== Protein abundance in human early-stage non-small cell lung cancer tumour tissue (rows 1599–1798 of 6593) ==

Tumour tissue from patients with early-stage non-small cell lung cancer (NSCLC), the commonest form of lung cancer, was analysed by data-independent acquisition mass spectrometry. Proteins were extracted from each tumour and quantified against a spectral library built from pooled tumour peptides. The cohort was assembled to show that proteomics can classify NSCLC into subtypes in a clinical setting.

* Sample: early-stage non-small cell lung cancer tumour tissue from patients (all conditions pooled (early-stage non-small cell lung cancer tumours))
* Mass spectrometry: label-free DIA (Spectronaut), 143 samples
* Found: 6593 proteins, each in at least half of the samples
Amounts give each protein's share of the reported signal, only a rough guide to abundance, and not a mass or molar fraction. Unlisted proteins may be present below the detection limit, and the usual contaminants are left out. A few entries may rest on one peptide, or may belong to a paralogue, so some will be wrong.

Rank	Gene	Name	Amount (ppm)	Detected in
1599	ZMYM1	Zinc finger MYM-type protein 1	56	143/143
1600	DUT	Deoxyuridine 5'-triphosphate nucleotidohydrolase, mitochondrial	56	143/143
1601	IL4I1	L-amino-acid oxidase	56	143/143
1602	ARPC5	Actin-related protein 2/3 complex subunit 5	56	143/143
1603	ZSWIM9	Uncharacterized protein ZSWIM9	56	143/143
1604	EPCAM	Epithelial cell adhesion molecule	56	143/143
1605	TPR	Nucleoprotein TPR	56	143/143
1606	PSME3	Proteasome activator complex subunit 3	56	143/143
1607	APIP	Methylthioribulose-1-phosphate dehydratase	56	143/143
1608	H6PD	GDH/6PGL endoplasmic bifunctional protein	56	143/143
1609	HSDL2	Hydroxysteroid dehydrogenase-like protein 2	56	143/143
1610	VAMP8	Vesicle-associated membrane protein 8	56	143/143
1611	RPL35A	Large ribosomal subunit protein eL33	56	143/143
1612	IDI1	Isopentenyl-diphosphate Delta-isomerase 1	56	143/143
1613	RECQL	ATP-dependent DNA helicase Q1	56	143/143
1614	RTRAF	RNA transcription, translation and transport factor protein	56	143/143
1615	HEXA	Beta-hexosaminidase subunit alpha	56	143/143
1616	NAP1L2	Nucleosome assembly protein 1-like 2	56	143/143
1617	PDLIM3	PDZ and LIM domain protein 3	55	142/143
1618	TSG101	Tumor susceptibility gene 101 protein	55	143/143
1619	ALG5	Dolichyl-phosphate beta-glucosyltransferase	55	143/143
1620	RPS6KA3	Ribosomal protein S6 kinase alpha-3	55	143/143
1621	PNPT1	Polyribonucleotide nucleotidyltransferase 1, mitochondrial	55	143/143
1622	MRPL37	Large ribosomal subunit protein mL37	55	143/143
1623	IGLV3-10	Immunoglobulin lambda variable 3-10	55	133/143
1624	FCGR3A	Low affinity immunoglobulin gamma Fc region receptor III-A	55	143/143
1625	HLA-A	HLA class I histocompatibility antigen, A alpha chain	55	143/143
1626	SNRPD1	Small nuclear ribonucleoprotein Sm D1	55	143/143
1627	RPL21	Large ribosomal subunit protein eL21	55	143/143
1628	CROCC	Rootletin	55	143/143
1629	FUCA1	Tissue alpha-L-fucosidase	55	143/143
1630	CD2AP	CD2-associated protein	55	143/143
1631	ME1	NADP-dependent malic enzyme	55	143/143
1632	RAB3GAP2	Rab3 GTPase-activating protein non-catalytic subunit	55	143/143
1633	EEA1	Early endosome antigen 1	55	143/143
1634	CCDC51	Mitochondrial potassium channel	55	143/143
1635	GHITM	Growth hormone-inducible transmembrane protein	54	143/143
1636	GCLM	Glutamate--cysteine ligase regulatory subunit	54	143/143
1637	AP2M1	AP-2 complex subunit mu	54	143/143
1638	FLT1	Vascular endothelial growth factor receptor 1	54	143/143
1639	NDUFA11	NADH dehydrogenase [ubiquinone] 1 alpha subcomplex subunit 11	54	143/143
1640	PRPF31	U4/U6 small nuclear ribonucleoprotein Prp31	54	143/143
1641	NIPSNAP3A	Protein NipSnap homolog 3A	54	143/143
1642	NDE1	Nuclear distribution protein nudE homolog 1	54	141/143
1643	PSIP1	PC4 and SFRS1-interacting protein	54	143/143
1644	TMED4	Transmembrane emp24 domain-containing protein 4	54	143/143
1645	PMPCB	Mitochondrial-processing peptidase subunit beta	54	143/143
1646	FXR1	RNA-binding protein FXR1	54	143/143
1647	RALA	Ras-related protein Ral-A	54	143/143
1648	TARBP2	RISC-loading complex subunit TARBP2	54	143/143
1649	AIMP2	Aminoacyl tRNA synthase complex-interacting multifunctional protein 2	54	143/143
1650	SLC1A5	Neutral amino acid transporter B(0)	54	143/143
1651	GSTM3	Glutathione S-transferase Mu 3	54	142/143
1652	ANGPTL3	Angiopoietin-related protein 3	54	143/143
1653	MYO6	Unconventional myosin-VI	54	143/143
1654	SPARC	SPARC	54	143/143
1655	DEF8	Differentially expressed in FDCP 8 homolog	53	143/143
1656	TIMM44	Mitochondrial import inner membrane translocase subunit TIM44	53	143/143
1657	LAMP2	Lysosome-associated membrane glycoprotein 2	53	143/143
1658	BOLA2	BolA-like protein 2	53	143/143
1659	TMED7	Transmembrane emp24 domain-containing protein 7	53	143/143
1660	DSG2	Desmoglein-2	53	143/143
1661	DPT	Dermatopontin	53	143/143
1662	CD81	CD81 antigen	53	143/143
1663	CTPS1	CTP synthase 1	53	143/143
1664	GUSB	Beta-glucuronidase	53	143/143
1665	HS1BP3	HCLS1-binding protein 3	53	143/143
1666	SEPHS1	Selenide, water dikinase 1	53	143/143
1667	ABHD10	Palmitoyl-protein thioesterase ABHD10, mitochondrial	53	143/143
1668	NDUFS2	NADH dehydrogenase [ubiquinone] iron-sulfur protein 2, mitochondrial	53	143/143
1669	GNAQ	Guanine nucleotide-binding protein G(q) subunit alpha	53	143/143
1670	VWA5A	von Willebrand factor A domain-containing protein 5A	53	143/143
1671	TRMT2A	tRNA (uracil-5-)-methyltransferase homolog A	53	143/143
1672	CLEC3B	Tetranectin	53	143/143
1673	DENR	Density-regulated protein	53	143/143
1674	ERG28	Ergosterol biosynthetic protein 28 homolog	53	143/143
1675	ATP2A3	Sarcoplasmic/endoplasmic reticulum calcium ATPase 3	52	143/143
1676	DR1	Protein Dr1	52	143/143
1677	MACROH2A2	Core histone macro-H2A.2	52	143/143
1678	EIF3K	Eukaryotic translation initiation factor 3 subunit K	52	143/143
1679	SLC39A11	Zinc transporter ZIP11	52	143/143
1680	MECR	Enoyl-[acyl-carrier-protein] reductase, mitochondrial	52	143/143
1681	HTRA2	Serine protease HTRA2, mitochondrial	52	143/143
1682	PGM3	Phosphoacetylglucosamine mutase	52	143/143
1683	SEC23A	Protein transport protein Sec23A	52	143/143
1684	POLR2B	DNA-directed RNA polymerase II subunit RPB2	52	143/143
1685	CSNK2A1	Casein kinase II subunit alpha	52	143/143
1686	RALB	Ras-related protein Ral-B	52	143/143
1687	PSMC4	26S proteasome regulatory subunit 6B	52	143/143
1688	STAU1	Double-stranded RNA-binding protein Staufen homolog 1	52	143/143
1689	SFTPB	Pulmonary surfactant-associated protein B	52	142/143
1690	NDUFA4	Cytochrome c oxidase subunit NDUFA4	52	143/143
1691	ECPAS	Proteasome adapter and scaffold protein ECM29	51	143/143
1692	TUBAL3	Tubulin alpha chain-like 3	51	143/143
1693	NPC1	NPC intracellular cholesterol transporter 1	51	143/143
1694	SEC24D	Protein transport protein Sec24D	51	143/143
1695	NUP205	Nuclear pore complex protein Nup205	51	143/143
1696	PSMD6	26S proteasome non-ATPase regulatory subunit 6	51	143/143
1697	RNASE3	Eosinophil cationic protein	51	143/143
1698	LAMTOR1	Ragulator complex protein LAMTOR1	51	143/143
1699	ARPC1A	Actin-related protein 2/3 complex subunit 1A	51	143/143
1700	SNRPF	Small nuclear ribonucleoprotein F	51	143/143
1701	NINL	Ninein-like protein	51	143/143
1702	ATP8B1	Phospholipid-transporting ATPase IC	51	143/143
1703	PPIL1	Peptidyl-prolyl cis-trans isomerase-like 1	51	143/143
1704	TNKS1BP1	182 kDa tankyrase-1-binding protein	51	143/143
1705	RNF213	E3 ubiquitin-protein ligase RNF213	51	143/143
1706	RBM25	RNA-binding protein 25	51	143/143
1707	PXDNL	Probable oxidoreductase PXDNL	51	143/143
1708	SART3	Spliceosome associated factor 3, U4/U6 recycling protein	51	143/143
1709	TFAP2A	Transcription factor AP-2-alpha	51	143/143
1710	PMVK	Phosphomevalonate kinase	51	143/143
1711	FAM111B	Serine protease FAM111B	51	143/143
1712	PTGR1	Prostaglandin reductase 1	51	143/143
1713	ANP32E	Acidic leucine-rich nuclear phosphoprotein 32 family member E	51	143/143
1714	EPB41L1	Band 4.1-like protein 1	51	143/143
1715	NCAPD3	Condensin-2 complex subunit D3	50	143/143
1716	GPNMB	Transmembrane glycoprotein NMB	50	143/143
1717	EIF5	Eukaryotic translation initiation factor 5	50	143/143
1718	OXCT1	Succinyl-CoA:3-ketoacid coenzyme A transferase 1, mitochondrial	50	143/143
1719	DDRGK1	DDRGK domain-containing protein 1	50	143/143
1720	CASP1	Caspase-1	50	143/143
1721	CKMT1A	Creatine kinase U-type, mitochondrial	50	143/143
1722	SWAP70	Switch-associated protein 70	50	143/143
1723	GMPR2	GMP reductase 2	50	143/143
1724	BLTP3A	Bridge-like lipid transfer protein family member 3A	50	141/143
1725	PRXL2A	Peroxiredoxin-like 2A	50	143/143
1726	PBXIP1	Pre-B-cell leukemia transcription factor-interacting protein 1	50	143/143
1727	INPP5F	Phosphatidylinositide phosphatase SAC2	50	143/143
1728	CPSF7	Cleavage and polyadenylation specificity factor subunit 7	50	143/143
1729	ALDH5A1	Succinate-semialdehyde dehydrogenase, mitochondrial	50	143/143
1730	GALE	UDP-glucose 4-epimerase	50	143/143
1731	CLIC6	Chloride intracellular channel protein 6	50	143/143
1732	SUGT1	Protein SGT1 homolog	50	143/143
1733	POLE3	DNA polymerase epsilon subunit 3	49	143/143
1734	TP53I11	Tumor protein p53-inducible protein 11	49	143/143
1735	LAMB2	Laminin subunit beta-2	49	143/143
1736	TMEM167A	Protein kish-A	49	143/143
1737	NDUFB5	NADH dehydrogenase [ubiquinone] 1 beta subcomplex subunit 5, mitochondrial	49	143/143
1738	CPT2	Carnitine O-palmitoyltransferase 2, mitochondrial	49	143/143
1739	IBTK	Inhibitor of Bruton tyrosine kinase	49	143/143
1740	TOLLIP	Toll-interacting protein	49	143/143
1741	ADISSP	Adipose-secreted signaling protein	49	143/143
1742	CLDN3	Claudin-3	49	143/143
1743	C8orf82	UPF0598 protein C8orf82	49	143/143
1744	MCC	Colorectal mutant cancer protein	49	143/143
1745	SCYL1	N-terminal kinase-like protein	49	143/143
1746	HPRT1	Hypoxanthine-guanine phosphoribosyltransferase	49	143/143
1747	KLHL42	Kelch-like protein 42	49	143/143
1748	HMOX2	Heme oxygenase 2	49	143/143
1749	FMNL1	Formin-like protein 1	49	143/143
1750	CRTAP	Cartilage-associated protein	49	143/143
1751	CPSF6	Cleavage and polyadenylation specificity factor subunit 6	49	143/143
1752	ISYNA1	Inositol-3-phosphate synthase 1	49	143/143
1753	CPOX	Oxygen-dependent coproporphyrinogen-III oxidase, mitochondrial	49	143/143
1754	ASPSCR1	Tether containing UBX domain for GLUT4	49	143/143
1755	VAMP3	Vesicle-associated membrane protein 3	48	143/143
1756	SRPRA	Signal recognition particle receptor subunit alpha	48	143/143
1757	ADAM8	Disintegrin and metalloproteinase domain-containing protein 8	48	143/143
1758	LPCAT3	Lysophospholipid acyltransferase 5	48	143/143
1759	ASPA	Aspartoacylase	48	142/143
1760	PBDC1	Protein PBDC1	48	143/143
1761	GOLGA7	Golgin subfamily A member 7	48	143/143
1762	TTLL12	Tubulin--tyrosine ligase-like protein 12	48	143/143
1763	WTAP	Pre-mRNA-splicing regulator WTAP	48	143/143
1764	MTREX	Exosome RNA helicase MTR4	48	143/143
1765	SCAMP4	Secretory carrier-associated membrane protein 4	48	143/143
1766	CHORDC1	Cysteine and histidine-rich domain-containing protein 1	48	143/143
1767	UBA6	Ubiquitin-like modifier-activating enzyme 6	48	143/143
1768	RANBP2	E3 SUMO-protein ligase RanBP2	48	143/143
1769	CCDC6	Coiled-coil domain-containing protein 6	48	143/143
1770	BICRA	BRD4-interacting chromatin-remodeling complex-associated protein	48	143/143
1771	SUZ12	Polycomb protein SUZ12	48	143/143
1772	VPS11		48	143/143
1773	INSYN1	Inhibitory synaptic factor 1	48	143/143
1774	DPYD	Dihydropyrimidine dehydrogenase [NADP(+)]	48	143/143
1775	ASL	Argininosuccinate lyase	48	143/143
1776	ACAD9	Complex I assembly factor ACAD9, mitochondrial	48	143/143
1777	PTGFRN	Prostaglandin F2 receptor negative regulator	48	143/143
1778	MRE11	Double-strand break repair protein MRE11	48	143/143
1779	PPP1R12A	Protein phosphatase 1 regulatory subunit 12A	48	143/143
1780	POLDIP3	Polymerase delta-interacting protein 3	48	143/143
1781	LAMA4	Laminin subunit alpha-4	48	143/143
1782	RENBP	N-acylglucosamine 2-epimerase	48	143/143
1783	KLK13	Kallikrein-13	48	136/143
1784	PRRC1	Protein PRRC1	48	143/143
1785	SLC25A1	Tricarboxylate transport protein, mitochondrial	47	143/143
1786	PLBD1	Phospholipase B-like 1	47	143/143
1787	ITGB3	Integrin beta-3	47	142/143
1788	LNPK	Endoplasmic reticulum junction formation protein lunapark	47	143/143
1789	CNPY3	Protein canopy homolog 3	47	143/143
1790	ATXN10	Ataxin-10	47	143/143
1791	HCFC1	Host cell factor 1	47	143/143
1792	COX5B	Cytochrome c oxidase subunit 5B, mitochondrial	47	143/143
1793	MCM5	DNA replication licensing factor MCM5	47	143/143
1794	ZC3HAV1	Zinc finger CCCH-type antiviral protein 1	47	143/143
1795	RFC2	Replication factor C subunit 2	47	143/143
1796	HK2	Hexokinase-2	47	143/143
1797	VPS28	Vacuolar protein sorting-associated protein 28 homolog	47	143/143
1798	FUS	RNA-binding protein FUS	47	140/143